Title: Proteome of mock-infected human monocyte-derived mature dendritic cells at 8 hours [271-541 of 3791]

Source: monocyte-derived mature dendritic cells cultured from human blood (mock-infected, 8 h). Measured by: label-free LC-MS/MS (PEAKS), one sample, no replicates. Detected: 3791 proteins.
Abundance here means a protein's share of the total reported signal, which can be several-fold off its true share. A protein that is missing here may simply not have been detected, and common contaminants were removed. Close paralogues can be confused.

Rank	Gene name	Description	Organism	Share (%)
271	RPS25	Small ribosomal subunit protein eS25	Homo sapiens	0.061
272	ECH1	Delta(3,5)-Delta(2,4)-dienoyl-CoA isomerase, mitochondrial	Homo sapiens	0.06
273	ILF3	Interleukin enhancer-binding factor 3	Homo sapiens	0.06
274	RHOA	Transforming protein RhoA	Homo sapiens	0.06
275	GNB1	Guanine nucleotide-binding protein G(I)/G(S)/G(T) subunit beta-1	Homo sapiens	0.059
276	PEA15	Astrocytic phosphoprotein PEA-15	Homo sapiens	0.059
277	CCT6A	T-complex protein 1 subunit zeta	Homo sapiens	0.059
278	CCT8	T-complex protein 1 subunit theta	Homo sapiens	0.059
279	HNRNPK	Heterogeneous nuclear ribonucleoprotein K	Homo sapiens	0.059
280	EHD4	EH domain-containing protein 4	Homo sapiens	0.059
281	RPL13	Large ribosomal subunit protein eL13	Homo sapiens	0.059
282	RAB8B	Ras-related protein Rab-8B	Homo sapiens	0.059
283	PRDX5	Peroxiredoxin-5, mitochondrial	Homo sapiens	0.058
284	PTPN1	Tyrosine-protein phosphatase non-receptor type 1	Homo sapiens	0.058
285	CCL22	C-C motif chemokine 22	Homo sapiens	0.058
286	COPA	Coatomer subunit alpha	Homo sapiens	0.058
287	LRRC59	Leucine-rich repeat-containing protein 59	Homo sapiens	0.058
288	RPS3A	Small ribosomal subunit protein eS1	Homo sapiens	0.058
289	UQCRC2	Cytochrome b-c1 complex subunit 2, mitochondrial	Homo sapiens	0.057
290	TPT1	Translationally-controlled tumor protein	Homo sapiens	0.057
291	RPL4	Large ribosomal subunit protein uL4	Homo sapiens	0.057
292	PALLD	Palladin	Homo sapiens	0.057
293	RPL7A	Large ribosomal subunit protein eL8	Homo sapiens	0.056
294	RPL17	60S ribosomal protein L17	Homo sapiens	0.056
295	RPS2	Small ribosomal subunit protein uS5	Homo sapiens	0.056
296	RFTN1	Raftlin	Homo sapiens	0.055
297	RPL11	Large ribosomal subunit protein uL5	Homo sapiens	0.055
298	ALDH1A2	Retinal dehydrogenase 2	Homo sapiens	0.055
299	SFPQ	Splicing factor, proline- and glutamine-rich	Homo sapiens	0.055
300	PSMA1	Proteasome subunit alpha type-1	Homo sapiens	0.055
301	YWHAH	14-3-3 protein eta	Homo sapiens	0.055
302	HSPE1	10 kDa heat shock protein, mitochondrial	Homo sapiens	0.055
303	VASP	Vasodilator-stimulated phosphoprotein	Homo sapiens	0.055
304	CLIC4	Chloride intracellular channel protein 4	Homo sapiens	0.055
305	EIF4H	Eukaryotic translation initiation factor 4H	Homo sapiens	0.055
306	ERAP1	Endoplasmic reticulum aminopeptidase 1	Homo sapiens	0.054
307	LMNB1	Lamin-B1	Homo sapiens	0.054
308	MANF	Mesencephalic astrocyte-derived neurotrophic factor	Homo sapiens	0.054
309	VPS35	Vacuolar protein sorting-associated protein 35	Homo sapiens	0.054
310	NCL	Nucleolin	Homo sapiens	0.054
311	NMES1	Normal mucosa of esophagus-specific gene 1 protein	Homo sapiens	0.053
312	TPP1	Tripeptidyl-peptidase 1	Homo sapiens	0.053
313	ANXA7	Annexin A7	Homo sapiens	0.053
314	SAMSN1	SAM domain-containing protein SAMSN-1	Homo sapiens	0.053
315	UBE2D2	Ubiquitin-conjugating enzyme E2 D2	Homo sapiens	0.053
316	DECR1	2,4-dienoyl-CoA reductase [(3E)-enoyl-CoA-producing], mitochondrial	Homo sapiens	0.053
317	SERPINB9	Serpin B9	Homo sapiens	0.053
318	GPX1	Glutathione peroxidase	Homo sapiens	0.053
319	NCCRP1	F-box only protein 50	Homo sapiens	0.052
320	RPL22	Large ribosomal subunit protein eL22	Homo sapiens	0.052
321	SNRPD3	Small nuclear ribonucleoprotein Sm D3	Homo sapiens	0.052
322	TRIP10	Cdc42-interacting protein 4	Homo sapiens	0.052
323	ARL8B	ADP-ribosylation factor-like protein 8B	Homo sapiens	0.052
324	MTHFD2	Bifunctional methylenetetrahydrofolate dehydrogenase/cyclohydrolase, mitochondrial	Homo sapiens	0.052
325	MIF	Macrophage migration inhibitory factor	Homo sapiens	0.052
326	EVL	Ena/VASP-like protein	Homo sapiens	0.052
327	PSMA2	Proteasome subunit alpha type	Homo sapiens	0.051
328	HSPA4	Heat shock 70 kDa protein 4	Homo sapiens	0.051
329	CORO1B	Coronin-1B	Homo sapiens	0.051
330	RPS4X	Small ribosomal subunit protein eS4, X isoform	Homo sapiens	0.051
331	SH3BGRL	Adapter SH3BGRL	Homo sapiens	0.051
332	PSMA7	Proteasome subunit alpha type-7	Homo sapiens	0.051
333	ATP1A1	Sodium/potassium-transporting ATPase subunit alpha-1	Homo sapiens	0.051
334	RPL12	Large ribosomal subunit protein uL11	Homo sapiens	0.051
335	ANP32B	Acidic leucine-rich nuclear phosphoprotein 32 family member B	Homo sapiens	0.051
336	ATP5PF	ATP synthase peripheral stalk subunit F6, mitochondrial	Homo sapiens	0.051
337	ARHGAP25	Rho GTPase-activating protein 25	Homo sapiens	0.05
338	CTSB	Cathepsin B	Homo sapiens	0.05
339	C1QBP	Complement component 1 Q subcomponent-binding protein, mitochondrial	Homo sapiens	0.05
340	SOD1	Superoxide dismutase [Cu-Zn]	Homo sapiens	0.05
341	PABPC1	Polyadenylate-binding protein	Homo sapiens	0.05
342	RPL7	Large ribosomal subunit protein uL30	Homo sapiens	0.05
343	SUMO3	Small ubiquitin-related modifier 3	Homo sapiens	0.05
344	PSMA4	Proteasome subunit alpha type-4	Homo sapiens	0.05
345	ATP5PB	ATP synthase peripheral stalk subunit b, mitochondrial	Homo sapiens	0.05
346	NME1-NME2	Nucleoside diphosphate kinase	Homo sapiens	0.05
347	MGLL	Monoglyceride lipase	Homo sapiens	0.05
348	XRCC5	X-ray repair cross-complementing protein 5	Homo sapiens	0.049
349	RPL5	Large ribosomal subunit protein uL18	Homo sapiens	0.049
350	ATP5PD	ATP synthase peripheral stalk subunit d, mitochondrial	Homo sapiens	0.049
351	CLIC2	Chloride intracellular channel protein 2	Homo sapiens	0.049
352	NECAP2	Adaptin ear-binding coat-associated protein 2	Homo sapiens	0.049
353	PFKL	ATP-dependent 6-phosphofructokinase, liver type	Homo sapiens	0.049
354	FH	Fumarate hydratase, mitochondrial	Homo sapiens	0.049
355	HNRNPF	Heterogeneous nuclear ribonucleoprotein F	Homo sapiens	0.048
356	HSPH1	Heat shock protein 105 kDa	Homo sapiens	0.048
357	SRSF1	Serine/arginine-rich splicing factor 1	Homo sapiens	0.048
358	XRCC6	X-ray repair cross-complementing protein 6	Homo sapiens	0.048
359	HINT1	Adenosine 5'-monophosphoramidase HINT1	Homo sapiens	0.048
360	ACTR1A	Alpha-centractin	Homo sapiens	0.048
361	DDT	D-dopachrome decarboxylase	Homo sapiens	0.048
362	MAT2A	S-adenosylmethionine synthase isoform type-2	Homo sapiens	0.048
363	AKR1A1	Aldo-keto reductase family 1 member A1	Homo sapiens	0.048
364	HCLS1	Hematopoietic lineage cell-specific protein	Homo sapiens	0.048
365	GDI1	Rab GDP dissociation inhibitor alpha	Homo sapiens	0.048
366	RAB14	Ras-related protein Rab-14	Homo sapiens	0.047
367	LRRFIP1	Leucine-rich repeat flightless-interacting protein 1	Homo sapiens	0.047
368	ILF2	Interleukin enhancer-binding factor 2	Homo sapiens	0.047
369	SEPTIN7	Septin-7	Homo sapiens	0.047
370	FYCO1	FYVE and coiled-coil domain-containing protein 1	Homo sapiens	0.047
371	RPS11	Small ribosomal subunit protein uS17	Homo sapiens	0.046
372	ACAA2	3-ketoacyl-CoA thiolase, mitochondrial	Homo sapiens	0.046
373	NFKB1	Nuclear factor NF-kappa-B p105 subunit	Homo sapiens	0.046
374	PYCARD	Apoptosis-associated speck-like protein containing a CARD	Homo sapiens	0.046
375	RIR1	Ribonucleoside-diphosphate reductase large subunit	Human herpesvirus 1	0.046
376	RPL14	60S ribosomal protein L14	Homo sapiens	0.046
377	KHSRP	Far upstream element-binding protein 2	Homo sapiens	0.046
378	PFKP	ATP-dependent 6-phosphofructokinase, platelet type	Homo sapiens	0.046
379	SRSF3	Serine/arginine-rich-splicing factor 3	Homo sapiens	0.046
380	H6PD	GDH/6PGL endoplasmic bifunctional protein	Homo sapiens	0.046
381	IDH2	Isocitrate dehydrogenase [NADP], mitochondrial	Homo sapiens	0.045
382	RPS5	40S ribosomal protein S5	Homo sapiens	0.045
383	TCP1	T-complex protein 1 subunit alpha	Homo sapiens	0.045
384	CAPZA2	F-actin-capping protein subunit alpha-2	Homo sapiens	0.045
385	RPS20	Small ribosomal subunit protein uS10	Homo sapiens	0.045
386	NPC2	NPC intracellular cholesterol transporter 2	Homo sapiens	0.045
387	UQCRC1	Cytochrome b-c1 complex subunit 1, mitochondrial	Homo sapiens	0.045
388	APRT	Adenine phosphoribosyltransferase	Homo sapiens	0.045
389	NAPA	Alpha-soluble NSF attachment protein	Homo sapiens	0.045
390	ATOX1	Copper transport protein ATOX1	Homo sapiens	0.045
391	PGLS	6-phosphogluconolactonase	Homo sapiens	0.045
392	RPN2	Dolichyl-diphosphooligosaccharide--protein glycosyltransferase subunit 2	Homo sapiens	0.045
393	HK3	Hexokinase-3	Homo sapiens	0.045
394	SLC25A6	ADP/ATP translocase 3	Homo sapiens	0.045
395	MAN2B1	Lysosomal alpha-mannosidase	Homo sapiens	0.045
396	LAMTOR1	Ragulator complex protein LAMTOR1	Homo sapiens	0.045
397	HNRNPH1	Heterogeneous nuclear ribonucleoprotein H	Homo sapiens	0.045
398	RPL24	60S ribosomal protein L24	Homo sapiens	0.044
399	OTUB1	Ubiquitin thioesterase OTUB1	Homo sapiens	0.044
400	IQGAP1	Ras GTPase-activating-like protein IQGAP1	Homo sapiens	0.044
401	RPL27	Large ribosomal subunit protein eL27	Homo sapiens	0.044
402	UBE2N	Ubiquitin-conjugating enzyme E2 N	Homo sapiens	0.044
403	SEC22B	Vesicle-trafficking protein SEC22b	Homo sapiens	0.043
404	KYNU	Kynureninase	Homo sapiens	0.043
405	REEP5	Receptor expression-enhancing protein 5	Homo sapiens	0.043
406	CACYBP	Calcyclin-binding protein	Homo sapiens	0.043
407	AHCY	Adenosylhomocysteinase	Homo sapiens	0.043
408	PAK2	Serine/threonine-protein kinase PAK 2	Homo sapiens	0.043
409	RPL27A	60S ribosomal protein L27a	Homo sapiens	0.043
410	COX6B1	Cytochrome c oxidase subunit 6B1	Homo sapiens	0.043
411	NUTF2	Nuclear transport factor 2	Homo sapiens	0.043
412	SEPTIN2	Septin-2	Homo sapiens	0.043
413	MYDGF	Myeloid-derived growth factor	Homo sapiens	0.043
414	NANS	N-acetylneuraminate-9-phosphate synthase	Homo sapiens	0.043
415	TMED10	Transmembrane emp24 domain-containing protein 10	Homo sapiens	0.043
416	RPS9	40S ribosomal protein S9	Homo sapiens	0.043
417	ACTN4	Alpha-actinin-4	Homo sapiens	0.043
418	ATP5F1C	ATP synthase F(1) complex subunit gamma, mitochondrial	Homo sapiens	0.043
419	UBE2L3	Ubiquitin-conjugating enzyme E2 L3	Homo sapiens	0.042
420	CYRIA	CYFIP-related Rac1 interactor A	Homo sapiens	0.042
421	JPT1	Jupiter microtubule associated homolog 1	Homo sapiens	0.042
422	GLS	Glutaminase kidney isoform, mitochondrial	Homo sapiens	0.042
423	ATL3	Atlastin-3	Homo sapiens	0.042
424	RAP1B	Ras-related protein Rap-1b	Homo sapiens	0.042
425	PSMB4	Proteasome subunit beta type-4	Homo sapiens	0.042
426	CD40	Tumor necrosis factor receptor superfamily member 5	Homo sapiens	0.042
427	RANBP1	Ran-specific GTPase-activating protein	Homo sapiens	0.041
428	RAB5C	Ras-related protein Rab-5C	Homo sapiens	0.041
429	HDGF	Hepatoma-derived growth factor	Homo sapiens	0.041
430	ADPGK	ADP-dependent glucokinase	Homo sapiens	0.041
431	COPG1	Coatomer subunit gamma-1	Homo sapiens	0.041
432	NSF	Vesicle-fusing ATPase	Homo sapiens	0.041
433	PGM2	Phosphopentomutase	Homo sapiens	0.041
434	COPB1	Coatomer subunit beta	Homo sapiens	0.041
435	GSPT1	Eukaryotic peptide chain release factor GTP-binding subunit ERF3A	Homo sapiens	0.041
436	PPA1	Inorganic pyrophosphatase	Homo sapiens	0.041
437	GALM	Galactose mutarotase	Homo sapiens	0.04
438	PNP	Purine nucleoside phosphorylase	Homo sapiens	0.04
439	REL	Proto-oncogene c-Rel	Homo sapiens	0.04
440	MAPK1	Mitogen-activated protein kinase 1	Homo sapiens	0.04
441	TAP1	Antigen peptide transporter 1	Homo sapiens	0.04
442	BSG	Basigin	Homo sapiens	0.04
443	NARS1	Asparagine--tRNA ligase, cytoplasmic	Homo sapiens	0.04
444	ATP6V1G1	V-type proton ATPase subunit G 1	Homo sapiens	0.04
445	RPS7	Small ribosomal subunit protein eS7	Homo sapiens	0.04
446	FNBP1	Formin-binding protein 1	Homo sapiens	0.039
447	STK4	Serine/threonine-protein kinase 4	Homo sapiens	0.039
448	COX4I1	Cytochrome c oxidase subunit 4 isoform 1, mitochondrial	Homo sapiens	0.039
449	HNRNPR	Heterogeneous nuclear ribonucleoprotein R	Homo sapiens	0.039
450	UQCRH	Cytochrome b-c1 complex subunit 6, mitochondrial	Homo sapiens	0.039
451	MYO1G	Unconventional myosin-Ig	Homo sapiens	0.039
452	SERPINB6	Serpin B6	Homo sapiens	0.039
453	METTL7A	Methyltransferase-like protein 7A	Homo sapiens	0.039
454	CCT7	T-complex protein 1 subunit eta	Homo sapiens	0.039
455	STXBP2	Syntaxin-binding protein 2	Homo sapiens	0.038
456	HLA-DQB1	HLA class II histocompatibility antigen, DQ beta 1 chain	Homo sapiens	0.038
457	DHRS7	Dehydrogenase/reductase SDR family member 7	Homo sapiens	0.038
458	MGST1	Microsomal glutathione S-transferase 1	Homo sapiens	0.038
459	DARS2	Aspartate--tRNA ligase, mitochondrial	Homo sapiens	0.038
460	CRABP2	Cellular retinoic acid-binding protein 2	Homo sapiens	0.038
461	LMAN1	Protein ERGIC-53	Homo sapiens	0.038
462	ESYT1	Extended synaptotagmin-1	Homo sapiens	0.038
463	RPS18	Small ribosomal subunit protein uS13	Homo sapiens	0.037
464	CCT4	T-complex protein 1 subunit delta	Homo sapiens	0.037
465	BID	BH3-interacting domain death agonist	Homo sapiens	0.037
466	LMAN2	Vesicular integral-membrane protein VIP36	Homo sapiens	0.037
467	RPS24	Small ribosomal subunit protein eS24	Homo sapiens	0.037
468	PSMB8	Proteasome subunit beta type-8	Homo sapiens	0.037
469	BANF1	Barrier-to-autointegration factor	Homo sapiens	0.037
470	APMAP	Adipocyte plasma membrane-associated protein	Homo sapiens	0.037
471	PLEC	Plectin	Homo sapiens	0.037
472	GFPT1	Glutamine--fructose-6-phosphate aminotransferase [isomerizing] 1	Homo sapiens	0.037
473	DHX9	ATP-dependent RNA helicase A	Homo sapiens	0.037
474	NDUFAB1	Acyl carrier protein, mitochondrial	Homo sapiens	0.037
475	COPE	Coatomer subunit epsilon	Homo sapiens	0.037
476	SNX2	Sorting nexin-2	Homo sapiens	0.037
477	PDCD6IP	Programmed cell death 6-interacting protein	Homo sapiens	0.036
478	CES1	Liver carboxylesterase 1	Homo sapiens	0.036
479	HNRNPA0	Heterogeneous nuclear ribonucleoprotein A0	Homo sapiens	0.036
480	F11R	Junctional adhesion molecule A	Homo sapiens	0.036
481	SYNGR2	Synaptogyrin-2	Homo sapiens	0.036
482	RPL36	Large ribosomal subunit protein eL36	Homo sapiens	0.036
483	ATP5MG	ATP synthase F(0) complex subunit g, mitochondrial	Homo sapiens	0.036
484	EZR	Ezrin	Homo sapiens	0.036
485	SCCPDH	Saccharopine dehydrogenase-like oxidoreductase	Homo sapiens	0.036
486	VPS26A	Vacuolar protein sorting-associated protein 26A	Homo sapiens	0.036
487	LAMP1	Lysosome-associated membrane glycoprotein 1	Homo sapiens	0.035
488	RALY	RNA-binding protein Raly	Homo sapiens	0.035
489	KARS1	Lysine--tRNA ligase	Homo sapiens	0.035
490	TUFM	Elongation factor Tu, mitochondrial	Homo sapiens	0.035
491	CREG1	Protein CREG1	Homo sapiens	0.035
492	SCP2	Sterol carrier protein 2	Homo sapiens	0.035
493	ARHGEF2	Rho guanine nucleotide exchange factor 2	Homo sapiens	0.035
494	ERO1A	ERO1-like protein alpha	Homo sapiens	0.035
495	RAB1A	Ras-related protein Rab-1A	Homo sapiens	0.035
496	ECHS1	Enoyl-CoA hydratase, mitochondrial	Homo sapiens	0.035
497	RPS19	Small ribosomal subunit protein eS19	Homo sapiens	0.035
498	ATP6V1H	V-type proton ATPase subunit H	Homo sapiens	0.035
499	CCT5	T-complex protein 1 subunit epsilon	Homo sapiens	0.035
500	APEX1	DNA repair nuclease/redox regulator APEX1	Homo sapiens	0.035
501	GLO1	Lactoylglutathione lyase	Homo sapiens	0.035
502	PPP1R14A	Protein phosphatase 1 regulatory subunit 14A	Homo sapiens	0.034
503	COPB2	Coatomer subunit beta'	Homo sapiens	0.034
504	SRSF2	Serine/arginine-rich-splicing factor 2	Homo sapiens	0.034
505	PTPN6	Tyrosine-protein phosphatase non-receptor type 6	Homo sapiens	0.034
506	RPS13	Small ribosomal subunit protein uS15	Homo sapiens	0.034
507	HNRNPDL	Heterogeneous nuclear ribonucleoprotein D-like	Homo sapiens	0.034
508	LGALS9	Galectin-9	Homo sapiens	0.033
509	NAGK	N-acetyl-D-glucosamine kinase	Homo sapiens	0.033
510	PSMD11	26S proteasome non-ATPase regulatory subunit 11	Homo sapiens	0.033
511	ALDH9A1	4-trimethylaminobutyraldehyde dehydrogenase	Homo sapiens	0.033
512	PA2G4	Proliferation-associated protein 2G4	Homo sapiens	0.033
513	EPRS1	Bifunctional glutamate/proline--tRNA ligase	Homo sapiens	0.033
514	ADH5	Alcohol dehydrogenase class-3	Homo sapiens	0.033
515	ATP5ME	ATP synthase F(0) complex subunit e, mitochondrial	Homo sapiens	0.033
516	TAMALIN	Protein TAMALIN	Homo sapiens	0.033
517	PSMA3	Proteasome subunit alpha type-3	Homo sapiens	0.033
518	ARHGAP1	Rho GTPase-activating protein 1	Homo sapiens	0.033
519	SSBP1	Single-stranded DNA-binding protein, mitochondrial	Homo sapiens	0.032
520	CTSZ	Cathepsin Z	Homo sapiens	0.032
521	RAB2A	Ras-related protein Rab-2A	Homo sapiens	0.032
522	ELOC	Elongin-C	Homo sapiens	0.032
523	LPXN	Leupaxin	Homo sapiens	0.032
524	COX7A2	Cytochrome c oxidase subunit 7A2, mitochondrial	Homo sapiens	0.032
525	RPL30	60S ribosomal protein L30	Homo sapiens	0.032
526	HM13	Signal peptide peptidase	Homo sapiens	0.032
527	PAFAH1B2	Platelet-activating factor acetylhydrolase IB subunit alpha2	Homo sapiens	0.032
528	LAMTOR3	Ragulator complex protein LAMTOR3	Homo sapiens	0.032
529	CAPNS1	Calpain small subunit 1	Homo sapiens	0.032
530	PI4K2A	Phosphatidylinositol 4-kinase type 2-alpha	Homo sapiens	0.032
531	MMUT	Methylmalonyl-CoA mutase, mitochondrial	Homo sapiens	0.032
532	ETHE1	Persulfide dioxygenase ETHE1, mitochondrial	Homo sapiens	0.032
533	MAOA	Amine oxidase [flavin-containing] A	Homo sapiens	0.032
534	DDOST	Dolichyl-diphosphooligosaccharide--protein glycosyltransferase 48 kDa subunit	Homo sapiens	0.032
535	H2AZ1	Histone H2A.Z	Homo sapiens	0.032
536	IRF4	Interferon regulatory factor 4	Homo sapiens	0.032
537	TBC1D13	TBC1 domain family member 13	Homo sapiens	0.032
538	PREP	Prolyl endopeptidase	Homo sapiens	0.031
539	DCXR	L-xylulose reductase	Homo sapiens	0.031
540	VAPA	Vesicle-associated membrane protein-associated protein A	Homo sapiens	0.031
541	ME2	NAD-dependent malic enzyme, mitochondrial	Homo sapiens	0.031